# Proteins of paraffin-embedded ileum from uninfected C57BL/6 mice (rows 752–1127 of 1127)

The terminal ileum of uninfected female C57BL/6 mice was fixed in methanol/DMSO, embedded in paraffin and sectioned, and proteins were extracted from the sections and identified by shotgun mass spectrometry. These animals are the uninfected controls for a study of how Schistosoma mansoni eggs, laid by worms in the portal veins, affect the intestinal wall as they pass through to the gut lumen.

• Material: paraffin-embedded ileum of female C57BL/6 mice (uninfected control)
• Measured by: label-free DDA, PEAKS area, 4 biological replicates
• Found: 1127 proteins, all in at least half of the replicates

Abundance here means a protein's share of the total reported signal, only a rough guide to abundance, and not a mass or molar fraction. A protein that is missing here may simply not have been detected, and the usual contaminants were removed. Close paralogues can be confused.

• Ostf1 (Osteoclast-stimulating factor 1)  46 ppm, found in 3 of 4
• Pura (Transcriptional activator protein Pur-alpha)  46 ppm, found in 3 of 4
• Ilk (Scaffold protein ILK)  45 ppm
• Trim28 (Transcription intermediary factor 1-beta)  45 ppm
• Abcd3 (ATP-binding cassette sub-family D member 3)  45 ppm
• Matr3 (Matrin-3)  45 ppm
• Ppp3cb (Serine/threonine-protein phosphatase)  45 ppm, found in 3 of 4
• Arg2 (Arginase-2, mitochondrial)  45 ppm, found in 3 of 4
• Kctd12 (BTB/POZ domain-containing protein KCTD12)  44 ppm
• Psmc3 (26S proteasome regulatory subunit 6A)  43 ppm
• Abhd14b (Putative protein-lysine deacylase ABHD14B)  43 ppm, found in 3 of 4
• Hprt1 (Hypoxanthine-guanine phosphoribosyltransferase)  42 ppm
• Ass1 (Argininosuccinate synthase)  42 ppm, found in 2 of 4
• Myo6 (Unconventional myosin-VI)  42 ppm
• Txnl1 (Thioredoxin-like 1)  42 ppm
• Eif4a3l2 (Eukaryotic initiation factor 4A-III)  42 ppm
• Psmd12 (26S proteasome non-ATPase regulatory subunit 12)  42 ppm
• Cltb (Clathrin light chain B)  41 ppm, found in 2 of 4
• Cnpy2 (Canopy FGF signaling regulator 2)  41 ppm
• Hdac1 (Histone deacetylase 1)  41 ppm
• Khdrbs1 (KH domain-containing, RNA-binding, signal transduction-associated protein 1)  41 ppm, found in 3 of 4
• Copg1 (Coatomer subunit gamma-1)  41 ppm
• Sec11c (Signal peptidase complex catalytic subunit SEC11C)  40 ppm
• Hnrnpr (Heterogeneous nuclear ribonucleoprotein R)  40 ppm
• Ppp1cb (Serine/threonine-protein phosphatase PP1-beta catalytic subunit)  39 ppm
• Psmb9 (Proteasome subunit beta type-9)  39 ppm, found in 2 of 4
• Eif3i (Eukaryotic translation initiation factor 3 subunit I)  39 ppm
• Ssb (Lupus La protein homolog)  39 ppm
• Dsp (Desmoplakin)  38 ppm, found in 3 of 4
• Blvrb (Flavin reductase (NADPH))  38 ppm, found in 3 of 4
• Hkdc1 (Hexokinase HKDC1)  38 ppm, found in 3 of 4
• Abcb1a (ATP-dependent translocase ABCB1)  38 ppm, found in 3 of 4
• Galm (Galactose mutarotase)  38 ppm
• Add1 (Adducin 1)  38 ppm, found in 3 of 4
• Cth (Cystathionine gamma-lyase)  38 ppm
• Ndufa6 (NADH dehydrogenase [ubiquinone] 1 alpha subcomplex subunit 6)  38 ppm, found in 3 of 4
• Rbm39 (RNA binding motif protein 39)  37 ppm
• Arpc3 (Actin-related protein 2/3 complex subunit 3)  37 ppm
• Ugdh (UDP-glucose 6-dehydrogenase)  37 ppm, found in 3 of 4
• Surf4 (Surfeit locus protein 4)  37 ppm, found in 2 of 4
• Impa1 (Inositol-1-monophosphatase)  37 ppm
• Pdhb (Pyruvate dehydrogenase E1 component subunit beta, mitochondrial)  37 ppm
• Copz1 (Coatomer subunit zeta-1)  37 ppm, found in 3 of 4
• Lama4 (Laminin subunit alpha-4)  36 ppm
• Ak3 (GTP:AMP phosphotransferase AK3, mitochondrial)  36 ppm, found in 3 of 4
• Ces2a (Pyrethroid hydrolase Ces2a)  36 ppm, found in 3 of 4
• Lrpprc (Leucine-rich PPR motif-containing protein, mitochondrial)  35 ppm
• Ddx1 (ATP-dependent RNA helicase DDX1)  35 ppm
• Myo15b (Myosin XVB)  35 ppm, found in 3 of 4
• Lad1 (Ladinin-1)  35 ppm
• Gpa33 (Cell surface A33 antigen)  35 ppm, found in 2 of 4
• Aifm1 (Apoptosis-inducing factor 1, mitochondrial)  34 ppm
• Eprs1 (Bifunctional glutamate/proline--tRNA ligase)  34 ppm, found in 3 of 4
• Myo1c (Unconventional myosin-Ic)  34 ppm
• Spr (Sepiapterin reductase)  34 ppm, found in 2 of 4
• Iqgap2 (Ras GTPase-activating-like protein IQGAP2)  34 ppm
• Stt3b (dolichyl-diphosphooligosaccharide--protein glycotransferase)  34 ppm
• Serpina1c (Alpha-1-antitrypsin 1-3)  34 ppm
• Kars1 (Lysine--tRNA ligase)  33 ppm
• Lamb1 (Laminin subunit beta-1)  33 ppm, found in 3 of 4
• Samhd1 (Deoxynucleoside triphosphate triphosphohydrolase SAMHD1)  32 ppm
• Decr1 (2,4-dienoyl-CoA reductase [(3E)-enoyl-CoA-producing], mitochondrial)  32 ppm
• Psmd6 (26S proteasome non-ATPase regulatory subunit 6)  32 ppm, found in 3 of 4
• Eif2s2 (Eukaryotic translation initiation factor 2 subunit 2)  32 ppm
• Acox1 (Peroxisomal acyl-coenzyme A oxidase 1)  32 ppm, found in 3 of 4
• Mapk3 (Mitogen-activated protein kinase 3)  32 ppm
• Septin2 (Septin-2)  32 ppm
• H2-D1 (H-2 class I histocompatibility antigen, D-B alpha chain)  32 ppm, found in 3 of 4
• Psmb2 (Proteasome subunit beta type-2)  32 ppm, found in 2 of 4
• Dnaja2 (DnaJ homolog subfamily A member 2)  32 ppm, found in 3 of 4
• St13 (Suppression of tumorigenicity 13)  32 ppm, found in 3 of 4
• Pgm2 (Phosphopentomutase)  32 ppm
• Sars1 (serine--tRNA ligase)  31 ppm
• Pgm1 (Phosphoglucomutase-1)  31 ppm, found in 3 of 4
• Uggt1 (UDP-glucose:glycoprotein glucosyltransferase 1)  31 ppm
• Psmb3 (Proteasome subunit beta type-3)  31 ppm
• Dbnl (Drebrin-like protein)  30 ppm
• Ctsb (Cathepsin B)  30 ppm
• Mogat2 (2-acylglycerol O-acyltransferase 2)  30 ppm
• Sf3b1 (Splicing factor 3B subunit 1)  30 ppm
• Fgg (Fibrinogen gamma chain)  30 ppm
• Trap1 (Heat shock protein 75 kDa, mitochondrial)  30 ppm
• Clca4b (Chloride channel accessory 4B)  30 ppm, found in 2 of 4
• Eif3h (Eukaryotic translation initiation factor 3 subunit H)  30 ppm, found in 3 of 4
• Prph (Peripherin)  29 ppm, found in 3 of 4
• Mcu (Calcium uniporter protein, mitochondrial)  29 ppm, found in 2 of 4
• Epb41l2 (Epb4.1l2 protein)  29 ppm, found in 3 of 4
• Dpep1 (Dipeptidase 1)  29 ppm
• Eif6 (Eukaryotic translation initiation factor 6)  28 ppm
• Prss2 (Anionic trypsin-2)  28 ppm, found in 2 of 4
• Erlin2 (Erlin-2)  28 ppm
• Lman1 (Protein ERGIC-53)  28 ppm, found in 3 of 4
• Eif3b (Eukaryotic translation initiation factor 3 subunit B)  28 ppm, found in 3 of 4
• Actbl2 (Beta-actin-like protein 2)  28 ppm, found in 3 of 4
• Psmd2 (26S proteasome non-ATPase regulatory subunit 2)  27 ppm, found in 3 of 4
• Tars1 (Threonine--tRNA ligase 1, cytoplasmic)  27 ppm
• Cdhr2 (Cadherin-related family member 2)  27 ppm
• Rtn3 (Reticulon-3)  27 ppm, found in 3 of 4
• Slc25a10 (Mitochondrial dicarboxylate carrier)  27 ppm, found in 3 of 4
• Col6a6 (Collagen type VI alpha 6)  26 ppm, found in 2 of 4
• Pafah1b2 (1-alkyl-2-acetylglycerophosphocholine esterase)  26 ppm
• Srsf5 (Serine/arginine-rich splicing factor 5)  26 ppm, found in 3 of 4
• Snrnp70 (U1 small nuclear ribonucleoprotein 70 kDa)  26 ppm
• Serpina1b (Alpha-1-antitrypsin 1-2)  26 ppm, found in 3 of 4
• mt-Co3 (Cytochrome c oxidase subunit 3)  26 ppm, found in 3 of 4
• Lamb2 (Laminin subunit beta-2)  26 ppm
• Ces2c (Acylcarnitine hydrolase)  26 ppm
• Sarnp (SAP domain containing ribonucleoprotein)  26 ppm, found in 3 of 4
• Dbi (Acyl-CoA-binding protein)  25 ppm, found in 3 of 4
• Dera (deoxyribose-phosphate aldolase)  25 ppm
• Isoc1 (Isochorismatase domain-containing protein 1)  25 ppm, found in 3 of 4
• Nans (N-acetylneuraminate-9-phosphate synthase)  25 ppm, found in 3 of 4
• Col12a1 (Collagen type XII alpha 1)  25 ppm
• Ndufb10 (NADH dehydrogenase [ubiquinone] 1 beta subcomplex subunit 10)  25 ppm
• Tmed2 (Transmembrane p24 trafficking protein 2)  25 ppm
• Anxa3 (Annexin A3)  25 ppm, found in 3 of 4
• Tfrc (Transferrin receptor protein 1)  25 ppm, found in 2 of 4
• Psmb5 (Proteasome subunit beta type-5)  24 ppm, found in 2 of 4
• Blvra (Biliverdin reductase A)  24 ppm, found in 3 of 4
• Acads (Short-chain specific acyl-CoA dehydrogenase, mitochondrial)  24 ppm
• Gnai2 (Guanine nucleotide-binding protein G(i) subunit alpha-2)  24 ppm
• Por (NADPH--hemoprotein reductase)  24 ppm, found in 2 of 4
• Ctsa (Lysosomal protective protein)  24 ppm
• Prg2 (Bone marrow proteoglycan)  24 ppm, found in 3 of 4
• Nme1 (Nucleoside diphosphate kinase A)  23 ppm, found in 3 of 4
• Slc25a12 (Electrogenic aspartate/glutamate antiporter SLC25A12, mitochondrial)  23 ppm, found in 3 of 4
• Msra (Mitochondrial peptide methionine sulfoxide reductase)  23 ppm, found in 2 of 4
• Dync1i2 (Cytoplasmic dynein 1 intermediate chain 2)  23 ppm, found in 2 of 4
• Hint2 (Adenosine 5'-monophosphoramidase HINT2)  23 ppm
• Acadvl (Very long-chain specific acyl-CoA dehydrogenase mitochondrial)  23 ppm
• Psmc4 (26S proteasome regulatory subunit 6B)  23 ppm
• Sacm1l (Phosphatidylinositol-3-phosphatase SAC1)  23 ppm
• U2af2 (Splicing factor U2AF subunit)  23 ppm
• Eif3j1 (Eukaryotic translation initiation factor 3 subunit J-A)  23 ppm, found in 3 of 4
• Otub1 (ubiquitinyl hydrolase 1)  23 ppm
• Sec22b (SEC22 homolog B vesicle trafficking protein)  22 ppm, found in 2 of 4
• Acsf2 (Medium-chain acyl-CoA ligase ACSF2, mitochondrial)  22 ppm, found in 3 of 4
• Csnk2a1 (Casein kinase II subunit alpha)  22 ppm
• Prdx4 (Peroxiredoxin 4)  22 ppm, found in 2 of 4
• Alyref (THO complex subunit 4)  22 ppm, found in 3 of 4
• Myo7b (Unconventional myosin-VIIb)  21 ppm, found in 3 of 4
• Numa1 (Nuclear mitotic apparatus protein 1)  21 ppm
• Caprin1 (Caprin-1)  21 ppm, found in 2 of 4
• Sfxn1 (Sideroflexin-1)  21 ppm, found in 3 of 4
• Ddx21 (Nucleolar RNA helicase 2)  21 ppm
• Ddx17 (Probable ATP-dependent RNA helicase DDX17)  21 ppm, found in 3 of 4
• Ndufb7 (NADH dehydrogenase [ubiquinone] 1 beta subcomplex subunit 7)  21 ppm
• Nedd4 (E3 ubiquitin-protein ligase NEDD4)  21 ppm
• S100a9 (Protein S100-A9)  20 ppm, found in 3 of 4
• Aldh3a2 (Aldehyde dehydrogenase)  20 ppm
• Vwa5a (von Willebrand factor A domain-containing protein 5A)  20 ppm, found in 3 of 4
• B4galnt1 (Beta-1,4 N-acetylgalactosaminyltransferase 1)  20 ppm
• Cbr1 (Carbonyl reductase [NADPH] 1)  20 ppm, found in 3 of 4
• Srm (Spermidine synthase)  20 ppm
• Tmod3 (Tropomodulin-3)  20 ppm, found in 3 of 4
• Rab6a (Ras-related protein Rab-6A)  20 ppm
• Snrpd1 (Small nuclear ribonucleoprotein Sm D1)  20 ppm
• Dnaja1 (DnaJ homolog subfamily A member 1)  20 ppm, found in 3 of 4
• Ahcyl2 (Putative adenosylhomocysteinase 3)  19 ppm, found in 2 of 4
• Marcks (Myristoylated alanine-rich C-kinase substrate)  19 ppm, found in 3 of 4
• Tpd52l2 (Tumor protein D54)  19 ppm, found in 3 of 4
• Tapbp (Tapasin)  19 ppm
• Psmd11 (26S proteasome non-ATPase regulatory subunit 11)  19 ppm
• Septin9 (Septin-9)  19 ppm, found in 3 of 4
• Gimap4 (GTPase IMAP family member 4)  19 ppm, found in 3 of 4
• Hexb (Beta-hexosaminidase subunit beta)  19 ppm, found in 3 of 4
• Dpp3 (Dipeptidyl peptidase 3)  19 ppm, found in 2 of 4
• Eps8l2 (Epidermal growth factor receptor kinase substrate 8-like protein 2)  19 ppm, found in 3 of 4
• Gss (Glutathione synthetase)  19 ppm
• Chdh (Choline dehydrogenase, mitochondrial)  18 ppm, found in 3 of 4
• Aprt (Adenine phosphoribosyltransferase)  18 ppm, found in 3 of 4
• Tppp3 (Tubulin polymerization-promoting protein family member 3)  18 ppm, found in 3 of 4
• Farsb (Phenylalanine--tRNA ligase beta subunit)  18 ppm
• Xpo1 (Exportin-1)  17 ppm
• Aldh1l1 (Cytosolic 10-formyltetrahydrofolate dehydrogenase)  17 ppm, found in 3 of 4
• Defa42 (Defensin alpha 42)  17 ppm, found in 3 of 4
• Gpx3 (Glutathione peroxidase 3)  17 ppm
• Ube2i (SUMO-conjugating enzyme UBC9)  17 ppm, found in 2 of 4
• Glrx (Glutaredoxin-1)  17 ppm, found in 2 of 4
• Cd2ap (CD2-associated protein)  17 ppm
• Srp72 (Signal recognition particle subunit SRP72)  17 ppm
• Nolc1 (Nucleolar and coiled-body phosphoprotein 1)  17 ppm
• Eif3m (Eukaryotic translation initiation factor 3 subunit M)  16 ppm
• Tjp1 (Tight junction protein 1)  16 ppm
• Actr1a (Alpha-centractin)  16 ppm, found in 2 of 4
• Oxsr1 (Serine/threonine-protein kinase OSR1)  16 ppm, found in 3 of 4
• Srrt (Serrate RNA effector molecule homolog)  16 ppm, found in 2 of 4
• Rad23b (UV excision repair protein RAD23 homolog B)  16 ppm
• Slc25a24 (Mitochondrial adenyl nucleotide antiporter SLC25A24)  16 ppm, found in 2 of 4
• Rcc1 (Regulator of chromosome condensation)  16 ppm, found in 2 of 4
• Shmt2 (Serine hydroxymethyltransferase, mitochondrial)  15 ppm, found in 2 of 4
• Farsa (Phenylalanine--tRNA ligase alpha subunit)  15 ppm
• Psmc6 (26S proteasome regulatory subunit 10B)  15 ppm
• Lmnb2 (Lamin-B2)  15 ppm, found in 3 of 4
• Nucb2 (Nucleobindin-2)  15 ppm
• RTRAF (RNA transcription, translation and transport factor protein)  15 ppm, found in 3 of 4
• Itga5 (Integrin alpha-5)  15 ppm, found in 3 of 4
• Gna11 (Guanine nucleotide-binding protein subunit alpha-11)  15 ppm, found in 3 of 4
• Rab8a (Ras-related protein Rab-8A)  15 ppm
• Ddx6 (Probable ATP-dependent RNA helicase DDX6)  15 ppm, found in 2 of 4
• Mep1a (Meprin A subunit alpha)  15 ppm, found in 3 of 4
• Mat2a (S-adenosylmethionine synthase isoform type-2)  15 ppm, found in 2 of 4
• Asl (Argininosuccinate lyase)  14 ppm, found in 3 of 4
• Tmed7 (Transmembrane p24 trafficking protein 7)  14 ppm
• Cpt2 (Carnitine O-palmitoyltransferase 2, mitochondrial)  14 ppm, found in 3 of 4
• Ppp1ca (Serine/threonine-protein phosphatase PP1-alpha catalytic subunit)  14 ppm
• Slc12a2 (Solute carrier family 12 member 2)  14 ppm
• Psmc2 (26S proteasome regulatory subunit 7)  13 ppm, found in 3 of 4
• Ceacam1 (CEA cell adhesion molecule 1)  13 ppm, found in 3 of 4
• Uso1 (General vesicular transport factor p115)  13 ppm, found in 3 of 4
• Mtdh (Metadherin)  13 ppm, found in 2 of 4
• Ckap4 (Cytoskeleton-associated protein 4)  13 ppm, found in 2 of 4
• Psmd7 (26S proteasome non-ATPase regulatory subunit 7)  13 ppm, found in 2 of 4
• Etf1 (Eukaryotic peptide chain release factor subunit 1)  13 ppm, found in 2 of 4
• Slc25a11 (Mitochondrial 2-oxoglutarate/malate carrier protein)  13 ppm, found in 3 of 4
• Apob (Apolipoprotein B)  12 ppm
• Cmas (N-acylneuraminate cytidylyltransferase)  12 ppm, found in 3 of 4
• Sec11a (Signal peptidase complex catalytic subunit SEC11)  12 ppm
• Mcm6 (DNA replication licensing factor MCM6)  12 ppm, found in 3 of 4
• Ptpa (Serine/threonine-protein phosphatase 2A activator)  12 ppm
• Plin3 (Perilipin-3)  12 ppm, found in 2 of 4
• Map4 (Microtubule-associated protein 4)  12 ppm
• Pdxdc1 (Pyridoxal-dependent decarboxylase domain-containing protein 1)  12 ppm, found in 2 of 4
• Top1 (DNA topoisomerase 1)  11 ppm, found in 3 of 4
• Rtcb (RNA-splicing ligase RtcB homolog)  11 ppm, found in 3 of 4
• Slc25a1 (Tricarboxylate transport protein, mitochondrial)  11 ppm
• Ehhadh (Peroxisomal bifunctional enzyme)  11 ppm
• Pck2 (phosphoenolpyruvate carboxykinase (GTP))  11 ppm, found in 2 of 4
• Atp2a3 (Calcium-transporting ATPase)  11 ppm, found in 2 of 4
• Ehd1 (EH domain-containing protein 1)  11 ppm, found in 3 of 4
• Gbp2 (Guanylate-binding protein 2)  11 ppm, found in 3 of 4
• Jchain (Immunoglobulin J chain)  11 ppm, found in 3 of 4
• Dhrs7b (Dehydrogenase/reductase SDR family member 7B)  11 ppm
• Vps35 (Vacuolar protein sorting-associated protein 35)  11 ppm, found in 2 of 4
• Cpne1 (Copine-1)  11 ppm, found in 3 of 4
• Pdcd6 (Programmed cell death protein 6)  11 ppm
• Uqcrq (Cytochrome b-c1 complex subunit 8)  11 ppm, found in 2 of 4
• Col3a1 (Collagen alpha-1(III) chain)  10 ppm, found in 2 of 4
• Parp1 (Poly [ADP-ribose] polymerase)  10 ppm, found in 3 of 4
• Anp32b (Acidic leucine-rich nuclear phosphoprotein 32 family member B)  10 ppm, found in 3 of 4
• Stat1 (Signal transducer and activator of transcription)  10 ppm, found in 2 of 4
• Gapdh (Glyceraldehyde-3-phosphate dehydrogenase)  9.9 ppm, found in 2 of 4
• Aldh6a1 (Methylmalonate-semialdehyde/malonate-semialdehyde dehydrogenase [acylating], mitochondrial)  9.8 ppm, found in 2 of 4
• B4galnt2 (Beta-1,4 N-acetylgalactosaminyltransferase 2)  9.7 ppm, found in 2 of 4
• Fbln5 (Fibulin-5)  9.4 ppm, found in 3 of 4
• Nap1l1 (Nucleosome assembly protein 1-like 1)  9.3 ppm
• Mpp1 (55 kDa erythrocyte membrane protein)  8.9 ppm
• Abce1 (ATP-binding cassette sub-family E member 1)  8.9 ppm, found in 3 of 4
• Dcps (m7GpppX diphosphatase)  8.9 ppm
• Pabpc4 (Polyadenylate-binding protein)  8.8 ppm
• Pycr3 (Pyrroline-5-carboxylate reductase 3)  8.8 ppm, found in 2 of 4
• Mtatp8 (ATP synthase F(0) complex subunit 8)  8.8 ppm, found in 2 of 4
• Sf3b2 (Splicing factor 3B subunit 2)  8.6 ppm, found in 3 of 4
• Ssrp1 (FACT complex subunit SSRP1)  8.6 ppm, found in 3 of 4
• Eif5 (Eukaryotic translation initiation factor 5)  8.5 ppm, found in 3 of 4
• Ugt1a1 (UDP-glucuronosyltransferase 1A1)  8.5 ppm, found in 3 of 4
• Dek (Protein DEK)  8.4 ppm, found in 3 of 4
• Snx6 (Sorting nexin-6)  8.4 ppm
• FAM120A (Constitutive coactivator of PPAR-gamma-like protein 1)  8.4 ppm
• Golm1 (Golgi membrane protein 1)  8.3 ppm, found in 2 of 4
• Apoc1 (Apolipoprotein C-I)  8.3 ppm, found in 3 of 4
• Mfap4 (Microfibril-associated glycoprotein 4)  8.3 ppm, found in 2 of 4
• Ppp1r1b (Protein phosphatase 1 regulatory subunit 1B)  8.3 ppm, found in 2 of 4
• Mt-Cyb (Cytochrome b)  8.3 ppm, found in 3 of 4
• Gsdmd (Gasdermin-D)  8.2 ppm, found in 2 of 4
• Ap2a1 (AP-2 complex subunit alpha-1)  8.2 ppm
• Asah1 (Acid ceramidase)  7.9 ppm, found in 3 of 4
• Lama5 (Laminin subunit alpha-5)  7.9 ppm, found in 3 of 4
• Gc (Vitamin D-binding protein)  7.8 ppm, found in 3 of 4
• Sptb (Spectrin beta chain)  7.8 ppm, found in 2 of 4
• Srsf6 (Serine/arginine-rich splicing factor 6)  7.7 ppm, found in 2 of 4
• Hspb6 (Heat shock protein beta-6)  7.6 ppm, found in 2 of 4
• Sf3b3 (Splicing factor 3B subunit 3)  7.5 ppm
• Purb (Transcriptional regulator protein Pur-beta)  7.5 ppm, found in 2 of 4
• Ctsd (Cathepsin D)  7.3 ppm, found in 3 of 4
• Cast (Calpastatin)  7.3 ppm, found in 3 of 4
• Ptrh2 (Peptidyl-tRNA hydrolase 2, mitochondrial)  7.2 ppm
• Kras (GTPase KRas)  7.2 ppm, found in 2 of 4
• Gipc2 (PDZ domain-containing protein GIPC2)  6.9 ppm, found in 3 of 4
• Cfl2 (Cofilin-2)  6.8 ppm, found in 2 of 4
• Itgb4 (Integrin beta)  6.7 ppm, found in 3 of 4
• Sorbs2 (Sorbin and SH3 domain containing 2)  6.6 ppm, found in 3 of 4
• Cenpv (Centromere protein V)  6.6 ppm, found in 2 of 4
• Apoa4 (Apolipoprotein A-IV)  6.6 ppm, found in 2 of 4
• Lpcat3 (Lysophospholipid acyltransferase 5)  6.5 ppm
• Mug1 (Murinoglobulin-1)  6.5 ppm, found in 2 of 4
• Pdcd5 (Programmed cell death protein 5)  6.4 ppm, found in 3 of 4
• Dkc1 (H/ACA ribonucleoprotein complex subunit DKC1)  6.4 ppm, found in 3 of 4
• Hspa2 (Heat shock-related 70 kDa protein 2)  6.4 ppm, found in 2 of 4
• Ftl1 (Ferritin)  6.3 ppm, found in 3 of 4
• Cygb (Cytoglobin)  6.3 ppm, found in 3 of 4
• Atp6v1a (V-type proton ATPase catalytic subunit A)  6.3 ppm, found in 3 of 4
• Add3 (Adducin 3)  6.3 ppm, found in 2 of 4
• Grhpr (Glyoxylate reductase/hydroxypyruvate reductase)  6.1 ppm, found in 2 of 4
• Gpt (Alanine aminotransferase 1)  6 ppm, found in 3 of 4
• Zyx (Zyxin)  6 ppm, found in 2 of 4
• Tm9sf3 (Transmembrane 9 superfamily member)  6 ppm, found in 2 of 4
• Ube2m (E2 NEDD8-conjugating enzyme)  5.9 ppm, found in 2 of 4
• Gnas (Guanine nucleotide-binding protein G(s) subunit alpha isoforms XLas)  5.9 ppm, found in 2 of 4
• Mustn1 (Musculoskeletal embryonic nuclear protein 1)  5.9 ppm, found in 3 of 4
• Eif3f (Eukaryotic translation initiation factor 3 subunit F)  5.7 ppm, found in 3 of 4
• Top2b (DNA topoisomerase 2-beta)  5.7 ppm, found in 2 of 4
• Atp6v1e1 (V-type proton ATPase subunit E 1)  5.6 ppm
• Aimp2 (Aminoacyl tRNA synthetase complex-interacting multifunctional protein 2)  5.6 ppm, found in 3 of 4
• Kif5b (Kinesin-1 heavy chain)  5.5 ppm, found in 3 of 4
• Emilin1 (EMILIN-1)  5.5 ppm, found in 2 of 4
• Tnpo1 (Transportin-1)  5.5 ppm
• Apex1 (DNA repair nuclease/redox regulator APEX1)  5.5 ppm, found in 3 of 4
• Capn2 (Calpain-2 catalytic subunit)  5.4 ppm, found in 2 of 4
• Ces1d (Carboxylesterase 1D)  5.4 ppm, found in 2 of 4
• Rfk (Riboflavin kinase)  5.3 ppm, found in 2 of 4
• Basp1 (Brain acid soluble protein 1)  5.3 ppm, found in 2 of 4
• Ctsc (Dipeptidyl peptidase 1)  5.2 ppm
• Rac1 (Ras-related C3 botulinum toxin substrate 1)  5.1 ppm, found in 2 of 4
• Pccb (Propionyl-CoA carboxylase beta chain mitochondrial)  5 ppm, found in 2 of 4
• Tecr (Very-long-chain enoyl-CoA reductase)  4.9 ppm, found in 2 of 4
• Ap2a2 (AP-2 complex subunit alpha-2)  4.9 ppm, found in 3 of 4
• Rbm47 (RNA-binding protein 47)  4.9 ppm, found in 2 of 4
• Nsun2 (tRNA (cytosine(34)-C(5))-methyltransferase)  4.8 ppm
• Itih4 (Inter alpha-trypsin inhibitor heavy chain 4)  4.8 ppm, found in 2 of 4
• Cyrib (CYFIP-related Rac1 interactor B)  4.6 ppm, found in 3 of 4
• Cryl1 (Lambda-crystallin homolog)  4.5 ppm, found in 2 of 4
• Snx5 (Sorting nexin-5)  4.5 ppm, found in 2 of 4
• Pdk3 ([Pyruvate dehydrogenase (acetyl-transferring)] kinase isozyme 3, mitochondrial)  4.5 ppm, found in 2 of 4
• Fmo2 (Dimethylaniline monooxygenase [N-oxide-forming] 2)  4.3 ppm, found in 2 of 4
• Cyfip1 (Cytoplasmic FMR1-interacting protein)  4.1 ppm, found in 2 of 4
• Cgn (Cingulin)  4.1 ppm, found in 3 of 4
• Slc6a19 (Solute carrier family 6 (neurotransmitter transporter) member 19)  4.1 ppm, found in 3 of 4
• Sgpl1 (Sphingosine-1-phosphate lyase 1)  4 ppm, found in 3 of 4
• Nomo1 (BOS complex subunit NOMO1)  3.9 ppm, found in 2 of 4
• Csde1 (Cold shock domain containing E1 RNA binding)  3.9 ppm, found in 2 of 4
• Fgb (Fibrinogen beta chain)  3.9 ppm, found in 2 of 4
• Ap1b1 (AP complex subunit beta)  3.8 ppm, found in 2 of 4
• Twf1 (Twinfilin-1)  3.8 ppm, found in 3 of 4
• Hk1 (Hexokinase-1)  3.7 ppm
• Bzw1 (eIF5-mimic protein 2)  3.5 ppm, found in 2 of 4
• Anp32e (Acidic leucine-rich nuclear phosphoprotein 32 family member)  3.5 ppm, found in 2 of 4
• Srp68 (Signal recognition particle subunit SRP68)  3.3 ppm, found in 3 of 4
• Yars1 (Tyrosine--tRNA ligase, cytoplasmic)  3.3 ppm, found in 2 of 4
• Aars1 (Alanine--tRNA ligase, cytoplasmic)  3.3 ppm, found in 2 of 4
• Gart (Trifunctional purine biosynthetic protein adenosine-3)  3.3 ppm, found in 2 of 4
• Stim1 (Stromal interaction molecule 1)  3.3 ppm, found in 2 of 4
• Pacsin2 (Protein kinase C and casein kinase substrate in neurons protein 2)  3.2 ppm, found in 2 of 4
• Mogs (Mannosyl-oligosaccharide glucosidase)  3.2 ppm
• Lars1 (Leucine--tRNA ligase, cytoplasmic)  3.1 ppm, found in 2 of 4
• Tmt1a (Thiol methyltransferase 1A1)  3.1 ppm, found in 2 of 4
• Aspn (Asporin)  3 ppm, found in 2 of 4
• Bzw2 (eIF5-mimic protein 1)  3 ppm, found in 2 of 4
• Nipsnap3b (Protein NipSnap homolog 3B)  3 ppm, found in 2 of 4
• Chmp4b (Charged multivesicular body protein 4b)  2.9 ppm, found in 2 of 4
• Col6a5 (Collagen alpha-5(VI) chain)  2.9 ppm, found in 3 of 4
• Nsf (Vesicle-fusing ATPase)  2.8 ppm, found in 2 of 4
• Amy2a5 (Pancreatic alpha-amylase 2a5)  2.7 ppm, found in 2 of 4
• Ptbp3 (Polypyrimidine tract binding protein 3)  2.6 ppm, found in 2 of 4
• Gna13 (Guanine nucleotide-binding protein subunit alpha-13)  2.6 ppm, found in 2 of 4
• Ncln (Nicalin)  2.5 ppm, found in 2 of 4
• Tm9sf4 (Transmembrane 9 superfamily member 4)  2.5 ppm, found in 2 of 4
• Ociad2 (OCIA domain-containing protein 2)  2.4 ppm, found in 2 of 4
• H3-5 (Histone H3.3C)  2.4 ppm, found in 2 of 4
• Rps27l (Small ribosomal subunit protein eS27-like)  2.3 ppm, found in 2 of 4
• Cda (Cytidine deaminase)  2.2 ppm, found in 2 of 4
• Chd4 (DNA helicase)  2 ppm, found in 2 of 4
• Gcn1 (Stalled ribosome sensor GCN1)  2 ppm, found in 2 of 4
• Abcf1 (ATP-binding cassette sub-family F member 1)  1.9 ppm, found in 2 of 4
• Kng1 (Kininogen-1)  1.9 ppm, found in 2 of 4
• Gsdme (Gasdermin E)  1.8 ppm, found in 2 of 4
• Glg1 (Golgi apparatus protein 1)  1.8 ppm, found in 2 of 4
• Eif4g2 (Eukaryotic translation initiation factor 4 gamma 2)  1.4 ppm, found in 2 of 4
• Eftud2 (116 kDa U5 small nuclear ribonucleoprotein component)  1.4 ppm, found in 2 of 4
• Ddb1 (DNA damage-binding protein 1)  1.4 ppm, found in 2 of 4
• Akap12 (A kinase anchor protein 12)  1 ppm, found in 2 of 4
• Iars1 (Isoleucine--tRNA ligase, cytoplasmic)  1 ppm, found in 2 of 4
• Ap1g1 (AP-1 complex subunit gamma-1)  0.83 ppm, found in 2 of 4
• Rab35 (Ras-related protein Rab-35)  0.74 ppm, found in 2 of 4
• Abat (4-aminobutyrate aminotransferase, mitochondrial)  0.64 ppm, found in 2 of 4
• Tjp2 (Tight junction protein 2)  0.33 ppm, found in 2 of 4